DNA-directed RNA polymerase subunit A'' (rpoA2), Haloferax volcanii

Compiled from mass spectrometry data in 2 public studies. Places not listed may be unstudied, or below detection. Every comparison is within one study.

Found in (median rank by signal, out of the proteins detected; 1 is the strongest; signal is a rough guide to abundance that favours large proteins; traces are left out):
* cultured cells — rank 180 of 2200 (1 study)

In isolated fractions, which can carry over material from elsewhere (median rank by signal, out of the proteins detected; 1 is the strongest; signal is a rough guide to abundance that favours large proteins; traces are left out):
* cultured cells, soluble fraction — rank 210 of 2200 (1 study)
* cultured cells, membranes — rank 370 of 2200 (1 study)